## JARID2 – Protein Jumonji in Homo sapiens

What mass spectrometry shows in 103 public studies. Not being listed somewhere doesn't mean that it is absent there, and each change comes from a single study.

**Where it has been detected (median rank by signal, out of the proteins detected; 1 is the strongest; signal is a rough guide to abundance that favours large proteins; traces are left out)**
induced pluripotent stem cells  #2000 of 7300 (17 studies, middle half 1700 to 3100)
trophectoderm-like cells  #2300 of 8600 (1 study)
embryonic stem cells  #2200 of 7100 (6 studies, 760 to 4400)
SK-MEL-239 cells  #1900 of 4700 (1 study)
ChiPS4 cells  #1700 of 3900 (1 study)
stem cell-derived cerebral organoids  #2100 of 5600 (1 study)
iPS cells  #2100 of 4300 (3 studies, 2000 to 6100)
THP-1 macrophages  #2900 of 7100 (1 study)
SK-MEL-2 cells  #2800 of 6600 (1 study)
pluripotent stem cells  #2700 of 5600 (1 study)
U937 cells  #3100 of 7300 (1 study)
D283 Med cells  #3800 of 9600 (1 study)
iPSC-derived cardiomyocyte differentiation culture  #2600 of 4400 (1 study)
DKFZ-BT66 cells  #3100 of 5700 (1 study)
MCF7 cells  #3700 of 8200 (4 studies, 810 to 6000)
THP-1 macrophages (Homo sapiens with Vaccinia virus)  #3500 of 7200 (1 study)
iPSC-derived cardiomyocytes  #4800 of 11000 (1 study)
K029A cells  #3800 of 6600 (1 study)
hESC-derived organoids  #3900 of 7200 (1 study)
embryoid bodies  #4000 of 7200 (1 study)
foreskin fibroblasts  #4400 of 9000 (1 study)
DKFZ-BT40 cells  #3600 of 5600 (1 study)
AML cells  #3600 of 5800 (2 studies, 3600 to 3700)
K562 cells  #4600 of 8100 (3 studies, 1500 to 5000)
TEX cells  #4200 of 6800 (1 study)
MD55A3 cells  #4500 of 7700 (1 study)
MCF7 and T47D cells  #4500 of 7400 (1 study)
MEL202 R625G-DEG cells  #4600 of 7900 (1 study)
KG-1 cells  #4100 of 6000 (1 study)
iPSC-derived cardiac cells  #4400 of 6800 (1 study)
KCNR cells  #5100 of 8700 (1 study)
NALM-6 cells  #5000 of 8100 (1 study)
mesenchymal stem cells  #4700 of 6800 (1 study)
HepG2 cells  #4800 of 7200 (1 study)
HEK293 cells  #5200 of 7700 (1 study)
Flp-In T-REx 293 cells  #5400 of 8300 (1 study)
Merkel cell carcinoma xenograft tumor (Homo sapiens with Mus musculus)  #6500 of 11000 (1 study)
SK-MEL-28 cells  #6600 of 11000 (1 study)
iPSC-derived macrophages  #6200 of 9100 (1 study)

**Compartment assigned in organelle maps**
nucleus  NCI-H1568 cells, NCI-H1975 cells, NCI-H2009 cells, NCI-H727 cells, HEK293 cells
high-density nucleosol, including ribosome  HCC827 cells, MCF7 cells, NCI-H322 cells, U251 cells

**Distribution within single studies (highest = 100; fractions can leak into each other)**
MCF7 cells 100, HCC1954 cells 42, HCC1187 cells 33, LCC2 cells 31, down to HCC1569 cells 23
MCF7 cells 100, CAL-51 cells 48, HCC1419 cells 42, BT-20 cells 31, down to T47D cells 21
induced pluripotent stem cells 100, embryoid bodies 28, foreskin fibroblasts 16
induced pluripotent stem cells 100, HT-29 cells 15, RKO cells 9
embryonic stem cells 100, embryoid bodies 50, foreskin fibroblasts 45
embryonic stem cells 100, embryoid bodies 34, foreskin fibroblasts 33
MOLT-13 cells 100, 697 cells 87, Kasumi-9 cells 76, COG-LL-332h cells 72, down to MN-60 cells 24
induced pluripotent stem cells 100
fractions of neural stem cells: nucleus 100, whole 48, cytosol 38

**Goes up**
patient-derived GNS166 glioma stem cells cultured as adherent neural stem cell cultures; 5 µM FRB56 vs untreated: 2.7x (n=4)
human HEK293T cells; MLN4924 (2 µM, 24 h) vs DMSO: 1.8x (n=3)
human HEK293T cells; chronic heat stress 39 °C for 1 day vs 37 °C, wild type: 3.4x (n=3)
human HEK293T cells; chronic heat stress 39 °C for 4 days vs 37 °C, wild type: 2.4x (n=3)
proliferative early-passage human IMR90 lung fibroblasts; Inflachromene (5 days) vs untreated: 1.6x (n=3)
human induced pluripotent stem cells 201B7 vs human dermal fibroblasts HDF1388 in culture; iPSC 201B7 vs parental dermal fibroblasts: quantified only in iPSC (n=3)
human Jurkat T cells; activation for 18 h vs unstimulated: 2.8x (n=3)
early-stage non-small cell lung cancer tumours; squamous cell carcinoma vs adenocarcinoma: 1.6x (n=32)
early-stage non-small cell lung cancer tumours; large cell neuroendocrine carcinoma vs adenocarcinoma: 1.6x (n=10)

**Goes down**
primary B cells isolated from human peripheral blood and cultured; EBV infection (2 days) vs uninfected: 1.7x (n=3)
primary B cells isolated from human peripheral blood and cultured; EBV infection (4 days) vs uninfected: 2x (n=3)
primary B cells isolated from human peripheral blood and cultured; EBV infection (7 days) vs uninfected: 1.6x (n=3)
primary B cells isolated from human peripheral blood and cultured; EBV infection (14 days) vs uninfected: 1.4x (n=3)
primary B cells isolated from human peripheral blood and cultured; EBV infection (28 days) vs uninfected: 2.1x (n=3)
10-week cortical organoids differentiated from human induced pluripotent stem cells vs human induced pluripotent stem cells (UCLiOO017-A-1 line); cortical organoids (IDMA medium) vs undifferentiated iPSCs: quantified only in iPSC (n=3)
human neural stem cells differentiated in culture for 14 days vs human neural stem cells in culture; 14 days of differentiation (PBS) vs undifferentiated: quantified only in undifferentiated (n=3)
embryoid bodies differentiated from human hi12 iPSCs vs human hi12 induced pluripotent stem cells; embryoid bodies vs iPSCs: 3.4x (n=3)
embryoid bodies differentiated from human H9 embryonic stem cells vs human H9 embryonic stem cells; embryoid body differentiation vs undifferentiated stem cells: 2x (n=3)
embryoid bodies differentiated from human HS980 embryonic stem cells vs human HS980 embryonic stem cells; embryoid body differentiation vs undifferentiated stem cells: 3x (n=3)
human HEK293 cells; BI03058451 (1 µM, 24 h) vs DMSO: 3.9x (n=3)
human HEK293 cells; cycloheximide (100 µg/ml, 24 h) vs DMSO: 5x (n=3)
human HEK293 cells; CC-885 (1 µM, 24 h) vs DMSO: 4x (n=3)
human HEK293 wild-type cells; hypoxia (1% O2, 1 week) vs normoxia (21% O2): 2x (n=3)
human HEK cells with inducible His-tagged SPG7; doxycycline-induced SPG7 E409Q vs uninduced (DMSO): 1.7x (n=5)
human HEK293T cells; miR-34a vs negative control siRNA: 1.4x (n=5)
human HEK293T cells; abasic-modified miR-34a vs negative control siRNA: 1.5x (n=5)
human HEK293T cells; MG132 vs DMSO in cysteine-free medium: 2x (n=4)
induced hepatocytes differentiated from human iPSCs in culture vs human induced pluripotent stem cells; induced hepatocytes vs iPSCs, both control: quantified only in iPSC control (n=5)
human hiPSC-derived Ngn2-induced neurons vs human hiPSCs; Ngn2-induced neurons (18 days) vs hiPSCs: 12x (n=2)
H9 human embryonic stem cells differentiating into induced neurons by NGN2 induction; day 1 vs day 0 of neuronal differentiation: 4.3x (n=2)
H9 human embryonic stem cells differentiating into induced neurons by NGN2 induction; day 2 vs day 0 of neuronal differentiation: 5.9x (n=2)
H9 human embryonic stem cells differentiating into induced neurons by NGN2 induction; day 4 vs day 0 of neuronal differentiation: 7.4x (n=2)
H9 human embryonic stem cells differentiating into induced neurons by NGN2 induction; day 6 vs day 0 of neuronal differentiation: 6.5x (n=2); this study has 3 more such comparisons
human iPSC-derived NGN2-induced glial-free excitatory neurons (igNeurons) differentiated from iPSCs; 9 days of differentiation vs undifferentiated iPSCs: quantified only in iPSC day 0 (n=3)
human iPSC-derived cells carrying doxycycline-inducible NGN2, cultured feeder-free; day 7 of neuronal induction vs undifferentiated iPSCs: 16x (n=3)
human iPSC-derived cells carrying doxycycline-inducible NGN2, cultured feeder-free; day 14 of neuronal induction vs undifferentiated iPSCs: 14x (n=3)
human iPSC-derived endothelial cells vs human induced pluripotent stem cells; iPSC-derived endothelial cells (day 21) vs undifferentiated iPSCs: quantified only in iPSC (n=3)
human induced pluripotent stem cells differentiated into keratinocytes in culture; day 17 of differentiation vs day 0: 5.7x (n=5)
human KOLF2.1J iPSCs differentiated into neurons in culture; day 3 of neuronal differentiation vs undifferentiated iPSCs: 3.1x (n=5)
human KOLF2.1J iPSCs differentiated into neurons in culture; day 7 of neuronal differentiation vs undifferentiated iPSCs: 7x (n=5)
human KOLF2.1J iPSCs differentiated into neurons in culture; day 21 of neuronal differentiation vs undifferentiated iPSCs: 230x (n=5)
human NGN3-inducible iPSC-derived neurons (NGN3m line) differentiated in culture; day 3 vs day 0 of doxycycline-induced NGN3 differentiation: 7.9x (n=3)
human NGN3-inducible iPSC-derived neurons (NGN3m line) differentiated in culture; day 5 vs day 0 of doxycycline-induced NGN3 differentiation: 13x (n=3)
human Ff-I01 iPSCs differentiated into hepatocyte-like cells in 2D culture; day 4 of differentiation vs day 0 iPSCs: 1.7x (n=2)
human Ff-I01 iPSCs differentiated into hepatocyte-like cells in 2D culture; day 7 of differentiation vs day 0 iPSCs: 2.3x (n=3)
human Ff-I01 iPSCs differentiated into hepatocyte-like cells in 2D culture; day 9 of differentiation vs day 0 iPSCs: 1.7x (n=3)
human Ff-I01 iPSCs differentiated into hepatocyte-like cells in 2D culture; day 11 of differentiation vs day 0 iPSCs: 1.8x (n=3); this study has 3 more such comparisons
human K029A melanoma cells; chronic BRAF-inhibitor resistant vs parental, both DMSO-treated: 2x (n=3)
human MCF-7 breast cancer cells FACS-sorted from 3D spheroids; co-culture with neural progenitor cells vs spheroids alone: 1.5x (n=4)
human MCF7 breast cancer cells; STARD7 shRNA knockdown vs control shRNA: 2.1x (n=3)
human MCF7 breast cancer cells; long-term estrogen-deprived (LTED) vs parental, both serum-starved and unstimulated: 5.2x (n=3)
human MCF7 breast cancer cells; long-term estrogen-deprived (LTED) cells in their own estrogen-free medium vs parental cells in normal medium: 2.3x (n=3)
human MCF7 breast cancer cells; tamoxifen-resistant (TAMR) cells with 4-hydroxytamoxifen vs parental cells in normal medium: 1.9x (n=3)
human MD55A3 melanoma cells; IFNγ (250 U/ml, 48 h) vs untreated: 34x (n=2)
human MDA-MB-231 breast cancer cells; palbociclib (7 days) vs DMSO, in serum-containing medium: 1.5x (n=2)
human MDA-MB-231 breast cancer cells; palbociclib (7 days) vs DMSO, serum-free medium for the last 24 h: 1.4x (n=3)
human NCI-H1944 lung adenocarcinoma cells; IFN-γ (24 h) vs no IFN-γ, both with PTP4A1 siRNA: 1.3x (n=3)
human OVCAR3 ovarian cancer cells; wheldone (1 µM, 24 h) vs DMSO: 2x (n=3)
human PaTu-8902 pancreatic cancer cells; 500 nM brequinar (7 days) vs DMSO: 1.4x (n=3)
human PaTu-8902 pancreatic cancer cells; 5 uM brequinar (7 days) vs DMSO: 2x (n=3)
human SEM B-cell acute lymphoblastic leukemia cells carrying an auxin-inducible degron on CTCF; CTCF degradation by IAA (24 h) vs untreated: 1.4x (n=3)
human SEM B-cell acute lymphoblastic leukemia cells carrying an auxin-inducible degron on CTCF; CTCF degradation by IAA (48 h) vs untreated: 1.4x (n=3)
human pluripotent stem cells differentiating into cerebral organoids; 4 days vs 0 min of differentiation: 1.5x (n=4)
human pluripotent stem cells differentiating into cerebral organoids; 8 days vs 0 min of differentiation: 1.5x (n=4)
PMA-differentiated human THP-1 macrophages; MVA infection (12 h) vs mock-infected (12 h): 2.3x (n=2)
PMA-differentiated human THP-1 macrophages; MVA infection with cytosine arabinoside (12 h) vs mock-infected (12 h): 2.3x (n=2)
human naive pluripotent stem cells differentiated in 2D culture toward trophectoderm; 2% DMSO vs N2B27 medium without DMSO: 4.2x
chromatin fraction of human U2OS cells; H2O2 (20 min) vs untreated: 1.8x (n=4)
chromatin fraction of human U2OS cells; H2O2 (60 min) vs untreated: 2.4x (n=4)

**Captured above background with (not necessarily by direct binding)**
RNA pull-downs from nuclear extract of human cultured cells; unmodified AMANZI A RNA pull-down vs sense control RNA pull-down: 2.1x (n=3)
anti-EZH2 pull-downs from human DIPG007 diffuse midline glioma cells vs anti-IgG control pull-downs from human DIPG007 diffuse midline glioma cells; EZH2 pull-down vs IgG control: quantified only in EZH2 IP (n=3)
anti-EED pull-downs from human fibroblasts vs anti-IgG pull-downs from human fibroblasts; EED pull-down vs IgG control, cycling cells: quantified only in Cycling EED (n=3)
anti-EZH1 pull-downs from human fibroblasts vs anti-IgG pull-downs from human fibroblasts; EZH1 pull-down vs IgG control, cycling cells: quantified only in Cycling EZH1 (n=3)
anti-EZH1 pull-downs from human fibroblasts vs anti-IgG pull-downs from human fibroblasts; EZH1 pull-down vs IgG control, quiescent cells: quantified only in Quiescent EZH1 (n=3)
chromatin immunoprecipitates from doxycycline-induced human H9-TCF7L1 embryonic stem cells; anti-FLAG (FLAG-TCF7L1) pull-down vs IgG control: quantified only in FLAG-TCF7L1 (n=3)
immunoprecipitates from human LM MEL45 melanoma cells; anti-EZH2 pull-down vs IgG control: quantified only in EZH2 IP (n=3)
His6-tagged bait pull-downs on m-IMAC columns from human MCF-7 cell lysate; His6-Max pull-down vs His6-GFP control pull-down: 8.8x (n=3, technical repeats)
human NCI-H69 small cell lung cancer cells; EZH2 ProtA-TurboID vs IgG control, after DMSO: 36x (n=3)
streptavidin pull-downs after antibody-targeted ProtA-Turbo biotinylation in human U937 cells; H3K9me3-targeted ProtA-Turbo vs IgG-targeted control: 6.4x (n=3)

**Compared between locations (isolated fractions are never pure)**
Homo sapiens; fibroblasts vs iPSCs: 6x lower (n=3)
Homo sapiens; foreskin fibroblasts vs H9 embryonic stem cells: 2.2x lower (n=3)
Homo sapiens; foreskin fibroblasts vs HS980 embryonic stem cells: 3x lower (n=3)
Homo sapiens HEK293F cells; nuclear fraction vs cytoplasmic fraction: quantified only in nucleus input (n=4)
Homo sapiens; HT-29 cells vs iPSCs: 6.3x lower (n=3)
Homo sapiens; HUVECs vs iPSCs: quantified only in iPSC (n=3)
Homo sapiens; hiPS cells vs HEK293 cells, both carrying inducible KRAB-dCas9: 5.1x higher (n=3)
human neural stem cells; nucleus vs whole cell input: 2.1x higher (n=4)
human neural stem cells; nucleus vs cytosol: 2.6x higher (n=4)
Homo sapiens; RKO cells vs iPSCs: 11x lower (n=3)

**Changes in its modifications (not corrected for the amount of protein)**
S331 phosphorylation (Q92833): human retinal pigment epithelial cells; USP7 inhibitor (2 h) vs untreated: 1.5x lower (n=3)
S331 phosphorylation (Q92833): human retinal pigment epithelial cells; USP7 inhibitor (4 h) vs untreated: 1.5x lower (n=2)
S331 phosphorylation (Q92833): human pluripotent stem cells differentiating into cerebral organoids; 1 day vs 0 min of differentiation: 1.6x lower (n=4)
S331 phosphorylation (Q92833): human pluripotent stem cells differentiating into cerebral organoids; 4 days vs 0 min of differentiation: 2.3x lower (n=4)
S331 phosphorylation (Q92833): human pluripotent stem cells differentiating into cerebral organoids; 8 days vs 0 min of differentiation: 2.8x lower (n=4)
S455 phosphorylation (Q92833): human pluripotent stem cells differentiating into cerebral organoids; 1 day vs 0 min of differentiation: 1.4x lower (n=4)
S455 phosphorylation (Q92833): human pluripotent stem cells differentiating into cerebral organoids; 4 days vs 0 min of differentiation: 1.9x lower (n=4)
S455 phosphorylation (Q92833): human pluripotent stem cells differentiating into cerebral organoids; 8 days vs 0 min of differentiation: 2.3x lower (n=4)
S78 phosphorylation (Q92833): human pluripotent stem cells differentiating into cerebral organoids; 8 days vs 0 min of differentiation: 1.4x lower (n=4)
S78 phosphorylation (Q92833): human U251 glioblastoma cells; 10 µM ALGERNON (72 h) vs untreated: 36x lower (n=4)
S98 phosphorylation (Q92833): human pluripotent stem cells differentiating into cerebral organoids; 4 days vs 0 min of differentiation: 1.7x lower (n=4)
S98 phosphorylation (Q92833): human pluripotent stem cells differentiating into cerebral organoids; 8 days vs 0 min of differentiation: 1.6x lower (n=4)
T209 phosphorylation (Q92833): human pancreatic ductal adenocarcinoma cells; copanlisib (24 h) vs vehicle control (24 h): 2.2x lower (n=3)
T209 phosphorylation (Q92833): human pancreatic ductal adenocarcinoma cells; copanlisib plus subasumstat (24 h) vs vehicle control (24 h): 2.1x lower (n=3)
T209 phosphorylation (Q92833): human pluripotent stem cells differentiating into cerebral organoids; 4 days vs 0 min of differentiation: 3.1x lower (n=4)
T209 phosphorylation (Q92833): human pluripotent stem cells differentiating into cerebral organoids; 8 days vs 0 min of differentiation: 3.6x lower (n=4)
T247 phosphorylation (Q92833): human PANC-1 pancreatic carcinoma cells; vvDD-IL2 vaccinia virus infection vs mock: 2x lower (n=4)